# Rattus norvegicus Enpp4 – bis(5'-adenosyl)-triphosphatase

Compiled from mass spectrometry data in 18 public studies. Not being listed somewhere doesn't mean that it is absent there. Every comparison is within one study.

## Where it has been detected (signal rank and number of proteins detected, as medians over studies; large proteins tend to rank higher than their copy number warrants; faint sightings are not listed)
R28 cells [no. 1500 of 4200 (1 study)]
trigeminal ganglion [no. 1800 of 4800 (1 study)]
spinal cord [no. 2500 of 6700 (2 studies, 1900 to 3100)]
atrial cardiomyocytes [no. 2300 of 4400 (1 study)]
cardiomyocytes [no. 2400 of 4700 (2 studies, 2200 to 2700)]
cultured neuronal cells [no. 2800 of 6300 (1 study)]
heart left ventricle [no. 2100 of 3300 (1 study)]
neurointermediate lobe of pituitary [no. 3300 of 7000 (1 study)]
INS-1E cells [no. 4200 of 10000 (1 study)]
glomerulus [no. 3500 of 6200 (1 study)]
INS-1 cells [no. 3400 of 5000 (1 study)]
heart [no. 4400 of 6700 (1 study)]
kidney [no. 4700 of 7600 (2 studies, 4300 to 5200)]

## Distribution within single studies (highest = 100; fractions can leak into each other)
microvascular fragment spheroids 100, angiotumoroids 26
fractions of INS-1E cells: nucleus 100, whole 70, membranes 66, cytoplasm 9

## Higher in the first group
hippocampus of young (1.5-month-old) male rats; NHE6 knockout vs wild type: 1.5x (n=7)

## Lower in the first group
angiotumoroids of primary rat breast tumor cells co-cultured with adipose-derived microvascular fragments in low-attachment culture vs spheroids of rat adipose-derived microvascular fragments grown in low-attachment culture; angiotumoroid (tumor cells plus microvascular fragments) vs microvascular fragment spheroid: 3.7x (n=4)

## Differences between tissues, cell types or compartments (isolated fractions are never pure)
Rattus norvegicus INS-1E cells; cytoplasm vs total lysate: 13x lower (n=3)